# CD8B (T-cell surface glycoprotein CD8 beta chain), Homo sapiens

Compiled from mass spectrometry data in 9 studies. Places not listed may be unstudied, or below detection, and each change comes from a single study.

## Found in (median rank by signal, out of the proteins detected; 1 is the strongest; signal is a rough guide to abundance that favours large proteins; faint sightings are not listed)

• CD8+ CAR-T cells: no. 1700 of 6400 (1 study)
• T cells: no. 2000 of 5100 (1 study)
• CD8+ T cells: no. 1800 of 2900 (1 study)
• peripheral blood mononuclear cells: no. 4200 of 6100 (2 studies, 4100 to 4200)

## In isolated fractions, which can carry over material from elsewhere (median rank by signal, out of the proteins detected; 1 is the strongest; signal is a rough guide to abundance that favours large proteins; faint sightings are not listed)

• RPMI 8226 cells, cell surface: no. 730 of 3400 (1 study)

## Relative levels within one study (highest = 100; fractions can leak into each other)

• COG-LL-317 cells 100, KARPAS-45 cells 73, HPB-ALL cells 73, MHH-CALL-2 cells 15, down to ALL-PO cells 3

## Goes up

• chronically stimulated human primary CD8+ T cells expanded in culture; TWS119 (7 µmol/L) vs DMSO: 1.7× (n=3)

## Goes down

• IL-2 expanded human MAIT cells isolated from blood and cultured; stimulation (anti-CD3/CD28, IL-12, IL-18, 18 h) vs IL-2 only: 1.9× (n=4)

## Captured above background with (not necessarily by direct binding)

• anti-ITM2B immunoprecipitates from post-mortem human retina; mouse anti-ITM2B pull-down vs mouse IgG control: 13× (n=3, technical repeats)